# Rattus norvegicus Slc37a2, Solute carrier family 37 member 2 [A0A096MJU4]

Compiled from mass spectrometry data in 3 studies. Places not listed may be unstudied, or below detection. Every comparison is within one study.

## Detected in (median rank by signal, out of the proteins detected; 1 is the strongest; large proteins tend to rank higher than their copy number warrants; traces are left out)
- Sertoli cells; rank 1700 of 4400 (1 study)
- NR8383 cells; rank 2400 of 6000 (1 study)

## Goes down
- bile acid diet (1% w/w, 10 days) vs control diet — colonic epithelial cells isolated from male Wistar Munich rats — 1.6× (n=5)
- iE-DAP (24 h) vs untreated — rat alveolar macrophage NR8383 cells — 1.5× (n=4)